**Sus scrofa G-patch domain containing 1 (GPATCH1) [A0A5G2QJS7]**

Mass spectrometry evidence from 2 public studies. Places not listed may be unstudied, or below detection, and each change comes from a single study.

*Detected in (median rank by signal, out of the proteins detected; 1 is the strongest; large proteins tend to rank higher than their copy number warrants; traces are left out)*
ileum  no. 1200 of 3300 (1 study)
jejunum  no. 2100 of 3500 (1 study)
pancreatic ductal organoids  no. 4800 of 8300 (1 study)